Bacillus subtilis rnr Ribonuclease R

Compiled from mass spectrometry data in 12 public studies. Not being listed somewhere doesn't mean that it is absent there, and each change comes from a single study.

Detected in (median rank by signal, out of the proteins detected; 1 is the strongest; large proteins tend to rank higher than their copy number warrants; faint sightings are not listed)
spores [rank 27 of 1500 (2 studies, 16 to 38)]
spores and germinating cells [rank 130 of 1500 (1 study)]
pellicle biofilm [rank 490 of 2500 (1 study)]
cultured cells [rank 500 of 1700 (7 studies, 130 to 750)]

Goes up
subtilin-induced IsaA production (2 h) vs non-induced — crude membrane fraction of Bacillus subtilis 168 carrying pRAG3::isaA grown in LB medium — quantified only in IsaA induced (n=3)
3% ethanol (60 min) vs untreated — Bacillus subtilis PY79 wild-type cells — 1.8-fold (n=3)
3% ethanol (60 min) vs untreated, in rsbRA/rsbS stop-codon strain — Bacillus subtilis PY79 cells with stop codons in rsbRA and rsbS and deletion of other stressosome components — 2-fold (n=3)
transition phase vs late exponential phase, ymcA deletion — Bacillus subtilis 168 cells grown in LB — 3.6-fold (n=4)
transition phase vs late exponential phase, (p)ppGpp0 mutant — Bacillus subtilis 168 cells grown in LB — 9.6-fold (n=4)
transition phase vs late exponential phase, (p)ppGpp0 ymcA double mutant — Bacillus subtilis 168 cells grown in LB — 8.2-fold (n=4)